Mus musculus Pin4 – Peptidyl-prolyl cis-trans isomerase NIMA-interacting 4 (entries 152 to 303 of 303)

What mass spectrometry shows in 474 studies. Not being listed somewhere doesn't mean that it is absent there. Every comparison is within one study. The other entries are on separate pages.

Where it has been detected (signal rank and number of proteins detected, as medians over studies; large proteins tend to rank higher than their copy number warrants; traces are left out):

• 2-cell embryo | #1500 of 2200 (1 study)
• γδT17 cells | #2500 of 6100 (1 study)
• gastrocnemius muscle | #2000 of 3800 (4 studies, 1000 to 2400)
• Th17 cells | #2600 of 6000 (1 study)
• peripheral nerve | #1800 of 2900 (1 study)
• MH22a cells | #2600 of 6300 (1 study)
• spermatocytes | #2800 of 7000 (1 study)
• cancer-associated fibroblasts | #2500 of 5500 (1 study)
• hepatoma cells | #3100 of 8600 (1 study)
• forearm bone | #2700 of 6400 (1 study)
• bEnd.3 cells | #2500 of 5300 (2 studies, 2300 to 2700)
• liver | #2600 of 5500 (55 studies, middle half 2200 to 3000)
• soleus muscle | #2400 of 4800 (3 studies, 2100 to 2600)
• muscle-tendon junction | #2000 of 3400 (1 study)
• induced regulatory T cells | #2200 of 3800 (1 study)
• blood basophils | #2100 of 3700 (1 study)
• sciatic nerve | #2900 of 6700 (4 studies, 1500 to 3400)
• podocytes | #3100 of 7400 (1 study)
• lung neutrophils | #2300 of 4200 (1 study)
• AML cells | #2700 of 5600 (1 study)
• small intestine epithelium | #2300 of 4200 (2 studies, 2000 to 2600)
• submandibular gland | #2200 of 3900 (1 study)
• fibroblasts | #2900 of 6400 (2 studies, 2200 to 3600)
• Pfa1 embryonic fibroblasts | #1900 of 2800 (1 study)
• calvaria | #2500 of 4600 (1 study)
• kidney medullary cells | #2400 of 4200 (1 study)
• macrophages | #2700 of 5500 (2 studies, 2000 to 3500)
• cerebellum | #2900 of 6000 (7 studies, 1900 to 4700)
• back skin | #2200 of 3600 (1 study)
• pancreatic islets | #3200 of 7200 (4 studies, 2700 to 5500)
• colon epithelial cells | #3100 of 6800 (3 studies, 2000 to 3900)
• diaphragm | #2900 of 6100 (1 study)
• ovary | #3100 of 6900 (2 studies, 2700 to 3600)
• round spermatids | #3000 of 6100 (2 studies, 1900 to 4000)
• testis | #3400 of 7800 (4 studies, 2700 to 3900)
• pancreatic cancer organoids | #2700 of 5100 (1 study)
• brown adipose tissue | #3000 of 6000 (5 studies, 2100 to 4100)
• dorsal root ganglion | #3400 of 7900 (3 studies, 2900 to 3900)
• large intestine | #3300 of 7300 (1 study)
• alveolar type 2 cells | #2400 of 3700 (1 study)
• gonadal adipose tissue | #3100 of 6400 (1 study)
• stomach | #3400 of 7700 (3 studies, 2800 to 3500)
• C2C12 myotubes | #2700 of 4700 (2 studies, 1300 to 4100)
• cultured hippocampal neurons | #2600 of 4400 (1 study)
• spleen T cells | #2300 of 3300 (1 study)
• epididymal white adipose tissue | #3000 of 5500 (4 studies, 2300 to 4200)
• hepatocytes | #3500 of 7600 (3 studies, 980 to 5000)
• lung | #3200 of 6500 (12 studies, middle half 2400 to 3700)
• kidney | #3300 of 6600 (12 studies, middle half 3000 to 4000)
• cortical astrocytes | #3300 of 6500 (1 study)
• hypothalamus | #3200 of 6300 (5 studies, 2000 to 3600)
• spinal cord macrophages | #3700 of 8400 (1 study)
• lung tumor | #2900 of 5000 (2 studies, 2100 to 3700)
• KP-1 cells | #2500 of 3600 (1 study)
• embryo head | #3600 of 7400 (1 study)
• preosteoclasts | #3100 of 5600 (1 study)
• heart | #2900 of 4800 (16 studies, middle half 2400 to 3300)
• kidney tubules | #3300 of 6100 (2 studies, 2700 to 3800)
• ML-1 cells | #3500 of 7000 (1 study)
• mIMCD-3 cells | #3000 of 5100 (2 studies, 2500 to 3500)
• sublingual gland | #2700 of 3900 (1 study)
• glomeruli | #4300 of 9700 (1 study)
• intestinal crypts | #2800 of 4100 (1 study)
• liver sinusoidal endothelial cells | #3500 of 6500 (1 study)
• hippocampus | #3600 of 6600 (8 studies, middle half 2300 to 4200)
• cortical neurons | #3400 of 6000 (5 studies, 920 to 4300)
• intestinal epithelial cells | #3800 of 7300 (1 study)
• E0771 cells | #3400 of 6000 (1 study)
• corpus callosum | #3000 of 4500 (1 study)
• brain | #3700 of 6900 (15 studies, middle half 2900 to 3900)
• striatum | #3500 of 6100 (6 studies, 2600 to 4700)
• midbrain | #3200 of 5100 (1 study)
• cerebral cortex | #3700 of 6800 (5 studies, 720 to 4600)
• visceral adipose tissue | #4200 of 8700 (1 study)
• right ventricle | #3200 of 4900 (1 study)
• lung fibroblasts | #3800 of 7100 (1 study)
• activated splenocytes | #3300 of 5000 (1 study)
• peritoneal mast cells | #3200 of 4700 (1 study)
• prefrontal cortex | #3800 of 6400 (1 study)
• subcutaneous white adipose tissue | #3800 of 6100 (3 studies, 3000 to 3800)
• brain endothelial cells | #3800 of 6400 (2 studies, 3800 to 3900)
• subcutaneous adipose tissue | #4600 of 8700 (1 study)
• heart left ventricle | #3500 of 5100 (1 study)
• splenic red pulp macrophages | #4000 of 6400 (1 study)
• skin fibroblasts | #3700 of 5400 (1 study)
• forebrain | #4500 of 7600 (1 study)
• thalamus | #5000 of 8800 (1 study)
• primary neurons | #5800 of 9200 (1 study)
• hippocampal neurons | #5500 of 8000 (1 study)

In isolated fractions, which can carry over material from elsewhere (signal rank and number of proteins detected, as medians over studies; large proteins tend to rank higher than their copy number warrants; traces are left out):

• liver, mitochondria | #470 of 2000 (1 study)
• embryonic stem cells, nucleus | #820 of 5400 (2 studies, 510 to 1100)
• stem cells, chromatin | #760 of 4300 (1 study)
• embryonic stem cells, chromatin | #870 of 4900 (2 studies, 510 to 1200)
• GT1-7 cells, light organelle pellet | #770 of 3500 (1 study)
• GT1-7 cells, mitochondria | #800 of 3400 (1 study)
• embryonic stem cells, nuclear extract | #870 of 3800 (1 study)
• MH-S cells, extracellular vesicles | #980 of 4300 (1 study)
• gonadal white adipocytes, culture medium | #1300 of 6900 (1 study)
• bone marrow, cytoplasm | #1500 of 7300 (1 study)
• mesothelial cells, cytosol | #1200 of 4200 (1 study)
• bone marrow neutrophils, neutrophil extracellular traps (Mus musculus with SFTS virus) | #1200 of 4200 (1 study)
• C2C12 cells, cytoplasm | #1900 of 6900 (1 study)
• kidney, nuclear extract | #1900 of 7200 (1 study)

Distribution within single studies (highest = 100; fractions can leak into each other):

• BV-2 cells 100, microglia 48, cultured microglia 36
• skeletal muscle 100, bone marrow 85, liver 77, spleen 62, down to small intestine 19
• paw skin 100, sciatic nerve 29, dorsal spinal cord 27, dorsal root ganglion 18

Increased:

• M1 polarisation vs M0, wild-type macrophages [conditioned medium (secretome) of cultured wild-type mouse bone marrow-derived macrophages]: 1.8x (n=4)
• NAE1 knockout vs wild type [activated CD8+ T cells from mice]: 1.7x (n=4)
• Lrrc58 siRNA B vs scramble siRNA [primary hepatocytes isolated from mouse liver, cultured]: 1.3x (n=5)
• wild-type Citrobacter rodentium infection vs uninfected [intestinal epithelial cells isolated from the colon of mice]: 1.3x (n=2)
• hepatocyte Tsc1 knockout with RagA GTP vs wild type [livers of adult female mice after 24 h fasting]: 1.4x (n=4)
• valinomycin vs vehicle [mouse NIH-3T3 fibroblasts]: 2x (n=3)
• round spermatids vs late diplotene spermatocytes [sorted male germ cells from mouse testis]: 5.7x (n=3)

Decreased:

• anti-CD40 + IL-4 (40 h) vs naive [B cells purified from lymph nodes of adult C57BL/6 mice]: 1.7x (n=3)
• anti-IgM + anti-CD40 (40 h) vs naive [B cells purified from lymph nodes of adult C57BL/6 mice]: 1.5x (n=3)
• anti-IgM + anti-CD40 + IL-4 (40 h) vs naive [B cells purified from lymph nodes of adult C57BL/6 mice]: 1.5x (n=3)
• anti-IgM + IL-4 (40 h) vs naive [B cells purified from lymph nodes of adult C57BL/6 mice]: 1.5x (n=3)
• 4 weeks vs 1 week of age [brain of C57BL/6J mice]: 1.6x (n=9)
• C. rodentium-attached vs non-attached cells, CRM12 infection at 6 dpi [EpCAM+ colonic epithelial cells sorted from distal colon of C57BL/6 mice]: 1.7x (n=3)
• CYLD-deficient vs wild-type, day 3 of reprogramming [mouse embryonic fibroblasts and early iPSC colonies during reprogramming with Yamanaka factors]: 3x (n=3)
• CYLD-deficient vs wild-type, day 4 of reprogramming [mouse embryonic fibroblasts and early iPSC colonies during reprogramming with Yamanaka factors]: 3.2x (n=3)
• XO vs XX wild type [female 1.8 XX mouse embryonic stem cells]: 2.1x (n=6)
• Ctu1 knockout vs control, both with 50 nM rapamycin [mouse EPP2 pancreatic cancer cells with doxycycline-induced Cas9]: 2.1x (n=5)
• Elp3 knockout vs control, both with 50 nM rapamycin [mouse EPP2 pancreatic cancer cells with doxycycline-induced Cas9]: 2x (n=5)
• 50 nM rapamycin (40 h) vs DMSO in Ctu1 knockout cells [mouse EPP2 pancreatic cancer cells with doxycycline-induced Cas9]: 1.8x (n=5)
• 50 nM rapamycin (40 h) vs DMSO in Elp3 knockout cells [mouse EPP2 pancreatic cancer cells with doxycycline-induced Cas9]: 1.8x (n=5)
• day 4 neutrophils vs day 0 progenitors, control cells [neutrophils differentiated from mouse Hoxb8 cells for 4 days vs mouse Hoxb8 cell-derived progenitors, before differentiation]: 2x (n=3)
• differentiated enterocyte-like state (Wnt inhibition with IWP-2) vs crypt-like state (Wnt stimulation with CHIR99021) [mini-gut organoids grown from mouse Lgr5+ intestinal stem cells in Matrigel]: 2.4x (n=3)
• differentiated (Wnt inhibition, IWP-2) vs crypt-like (Wnt stimulation, CHIR99021) [mini-gut organoids grown in Matrigel from mouse Lgr5+ intestinal stem cells]: 2.4x (n=3)
• Ndufs4 knockout vs non-targeting control [allograft tumors of mouse melanoma cells grown in C57BL/6 mice]: 1.5x (n=4)
• cycloheximide vs control [mouse NIH/3T3 fibroblasts]: 1.6x (n=4)
• postnatal day 5 vs day 2 [oocytes isolated from mouse ovaries]: 1.7x (n=6)
• 24 h 2D culture of primary hepatocytes vs whole liver [primary hepatocytes isolated from liver of adult male C57BL/6NTac mice and 2D-cultured vs liver of adult male C57BL/6NTac mice]: 2.6x (n=8)
• DMXAA (4 h) vs DMSO [serum-free conditioned medium of mouse RAW264.7 macrophage cells]: 3.9x (n=3)
• rd10 retinal degeneration vs wild type [retinas of young adult C57BL/6J mice raised in the dark until P28 then in cyclic light]: 1.9x (n=6)
• early diplotene vs late pachytene spermatocytes [sorted male germ cells from mouse testis]: 3.7x (n=3)
• activated (CD11a-positive) vs control (CD11a-negative) CD4+ T cells, in wild-type mice [flow-sorted splenic CD4+ T cells from Plasmodium chabaudi-infected mice at day 6 of infection]: 1.7x (n=3)

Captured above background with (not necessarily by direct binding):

• BirA*-LSD1 pull-down vs BirA*-NLS, retinoic acid for 24 h [streptavidin pull-downs from mouse embryonic stem cells stably expressing BirA* fusion proteins]: 3.2x (n=4)
• TMEM192-3xHA anti-HA LysoIP vs untagged background, cells expressing human APOE3 [anti-HA lysosome immunoprecipitates from mouse Neuro-2a neuroblastoma cells]: 510x (n=3)
• double-stranded ISD vs single-stranded ISD DNA [nucleic acid affinity pull-downs from lysates of mouse RAW 264.7 macrophages]: quantified only in dsISD DNA (n=4)
• RNA:ISD hybrid vs single-stranded ISD DNA [nucleic acid affinity pull-downs from lysates of mouse RAW 264.7 macrophages]: quantified only in RNA:DNA hybrid (n=4)

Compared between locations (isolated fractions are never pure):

• dorsal spinal cord vs dorsal root ganglia [Mus musculus]: 1.5x higher (n=6)
• kidney vs liver, ZT7 [Mus musculus nuclear extract]: 1.6x lower (n=3)
• liver vs brain [Mus musculus]: 1.6x higher (n=2)
• lung vs liver, ZT7 [Mus musculus nuclear extract]: 1.5x lower (n=3)
• sorted mast cells vs total peritoneal exudate cells [Mus musculus]: 1.7x lower (n=6)

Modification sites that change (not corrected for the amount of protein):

• S19 phosphorylation (Q9CWW6): JAK2 V617F vs wild-type JAK2, both untreated [mouse Ba/F3 pro-B cells expressing JAK2]: 11x lower (n=4)
• S19 phosphorylation (Q9CWW6): EPO vs untreated, wild-type JAK2 [mouse Ba/F3 pro-B cells expressing JAK2]: 17x lower (n=4)
• Y122 phosphorylation (Q9CWW6): full-length Fgfr2 overexpression vs GFP [mouse NMuMG mammary epithelial cells stably expressing the indicated construct]: quantified only in Fgfr2-FL (n=4)
• Y122 phosphorylation (Q9CWW6): Fgfr2 lacking exon 18 overexpression vs GFP [mouse NMuMG mammary epithelial cells stably expressing the indicated construct]: quantified only in Fgfr2-dE18 (n=4)
• Y122 phosphotyrosine (Q9CWW6): Fgfr2 lacking exon 18 vs full-length Fgfr2 [mouse NMuMG mammary epithelial cells stably expressing the indicated construct]: 3.1x higher (n=3)
• Y122 phosphorylation (Q9CWW6): Fgfr2 lacking exon 18 fused to Bicc1 vs full-length Fgfr2 fused to Bicc1 [mouse NMuMG mammary epithelial cells stably expressing the indicated construct]: 1.8x higher (n=3)